# Interaction partners of FLAG-DIDO3 lacking the SPOC domain in human HEK293T cells

The SPOC domain of DIDO3 recognizes the C-terminal domain of RNA polymerase II when it is phosphorylated on serine-2. A DIDO3 construct lacking this domain (ΔSPOC) was transiently overexpressed with a 3xFLAG tag in HEK293T cells and pulled down with anti-FLAG beads. Its partners were compared with an empty-vector pull-down.

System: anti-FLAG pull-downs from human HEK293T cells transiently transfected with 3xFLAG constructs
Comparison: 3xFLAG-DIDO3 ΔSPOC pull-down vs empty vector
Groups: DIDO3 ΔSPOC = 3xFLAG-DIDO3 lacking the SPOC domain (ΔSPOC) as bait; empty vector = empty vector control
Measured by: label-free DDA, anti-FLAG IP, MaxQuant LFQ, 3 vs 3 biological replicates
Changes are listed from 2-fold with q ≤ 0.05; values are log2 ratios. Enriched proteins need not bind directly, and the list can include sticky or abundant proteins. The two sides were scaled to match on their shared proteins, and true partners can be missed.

Of 798 proteins tested, 83 were enriched.

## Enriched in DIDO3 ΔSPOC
MACROH2A1 [O75367] | +11.0, 3/3 agree
DIDO3_exon3 | +11.0, 3/3 agree
H2AZ2/H2AZ1 [Q71UI9] | +9.3, 3/3 agree
C1QBP [Q07021] | +8.5, 3/3 agree
H2BC11 [P06899] | +6.7, 3/3 agree
H2BC12 [O60814] | +6.0, 3/3 agree
H2AC14/H2AC12/H2AJ/… [Q99878] | +6.0, 3/3 agree
H4C1 [P62805] | +5.6, 3/3 agree
H3C15 [Q71DI3] | +5.5, 3/3 agree
DEK [P35659] | +5.3, 3/3 agree
CSNK2B [P67870] | +4.9, 3/3 agree
KPNA1 [P52294] | +4.8, 3/3 agree
CSNK2A2 [P19784] | +4.8, 3/3 agree
RBBP7 [Q16576] | +4.4, 3/3 agree
CSNK2A1/CSNK2A3 [P68400] | +4.2, 3/3 agree
HSPA9 [P38646] | +4.2, 3/3 agree
RPL28 [P46779] | +3.9, 3/3 agree
HIRIP3 [Q9BW71] | +3.9, 3/3 agree
PARP1 [P09874] | +3.7, 3/3 agree
YBX1 [P67809] | +3.3, 3/3 agree
PSIP1 [O75475] | +3.2, 3/3 agree
PPP2CA [P67775] | +3.1, 3/3 agree
PPP2R1A [P30153] | +3.0, 3/3 agree
HSPA5 [P11021] | +3.0, 3/3 agree
HSPA1B/HSPA1A [P0DMV9] | +3.0, 3/3 agree
CBX5 [P45973] | +3.0, 3/3 agree
PPP2R2A [P63151] | +2.9, 3/3 agree
RBBP4 [Q09028] | +2.8, 3/3 agree
HSPA8 [P11142] | +2.8, 3/3 agree
HSPA4 [P34932] | +2.7, 3/3 agree
GRN [P28799] | +2.7, 3/3 agree
ZNF512 [Q96ME7] | +2.6, 3/3 agree
HDGFL2 [Q7Z4V5] | +2.4, 3/3 agree
HSPA4L [O95757] | +2.3, 3/3 agree
NAP1L1 [P55209] | +2.3, 3/3 agree
HSPH1 [Q92598] | +2.2, 3/3 agree
ZNF280C [Q8ND82] | +2.2, 3/3 agree
HCFC1 [P51610] | +2.0, 3/3 agree
PHF3 [Q92576] | +1.8, 3/3 agree
RPL34 [P49207] | +1.8, 3/3 agree
SET/SETSIP [Q01105] | +1.7, 3/3 agree
XRCC6 [P12956] | +1.7, 3/3 agree
SSRP1 [Q08945] | +1.7, 3/3 agree
SUPT16H [Q9Y5B9] | +1.6, 3/3 agree
SRPK1 [Q96SB4] | +1.6, 3/3 agree
AIFM1 [O95831] | +1.6, 3/3 agree
CBX3 [Q13185] | +1.5, 3/3 agree
RPS27A [P62979] | +1.5, 3/3 agree
PPM1G [O15355] | +1.5, 3/3 agree
H1-2 [P16403] | +1.5, 3/3 agree
XRCC5 [P13010] | +1.5, 3/3 agree
LRRC59 [Q96AG4] | +1.3, 3/3 agree
WDR82 [Q6UXN9] | +1.2, 3/3 agree
RPLP0/RPLP0P6 [P05388] | +1.2, 3/3 agree
PKM [P14618] | +1.2, 3/3 agree
MSH2 [P43246] | +1.1, 3/3 agree
RBM3 [P98179] | +1.1, 3/3 agree
YWHAQ [P27348] | +1.1, 3/3 agree
CMAS [Q8NFW8] | +1.1, 2/2 agree
RRP1 [P56182] | +1.1, 3/3 agree
PGRMC1 [O00264] | +1.1, 3/3 agree
HLTF [Q14527] | +1.1, 3/3 agree
RPLP2 [P05387] | +1.0, 3/3 agree
GANAB [Q14697] | +1.0, 2/2 agree

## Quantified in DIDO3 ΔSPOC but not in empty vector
DIDO3_deltaSPOC | 3/3 replicates
MACROH2A2 [Q9P0M6] | 3/3 replicates
H2AC6/H2AC25/H2AC4 [Q93077] | 3/3 replicates
CHCHD2/CHCHD2P9 [Q9Y6H1] | 3/3 replicates
BANF1 [O75531] | 3/3 replicates
KPNA3 [O00505] | 3/3 replicates
HAT1 [O14929] | 3/3 replicates
ZNF706 [Q9Y5V0] | 3/3 replicates
CUL2 [Q13617] | 3/3 replicates
PARP2 [Q9UGN5] | 3/3 replicates
CHCHD4 [Q8N4Q1] | 3/3 replicates
H2AX/H2AC1 [P16104] | 3/3 replicates
ZNF579 [Q8NAF0] | 3/3 replicates
HP1BP3 [Q5SSJ5] | 3/3 replicates
IWS1 [Q96ST2] | 3/3 replicates
H2BC26 [Q8N257] | 3/3 replicates
HMGA2 [P52926] | 3/3 replicates
GYG1 [P46976] | 3/3 replicates
HCFC2 [Q9Y5Z7] | 3/3 replicates

Histones (macroH2A.1, H2A.Z, H2B, H3, H4), histone chaperones, DEK, casein kinase 2 and PARP1/2 make up the top of the list. HSP70-family chaperones are also enriched and likely reflect the overexpressed bait.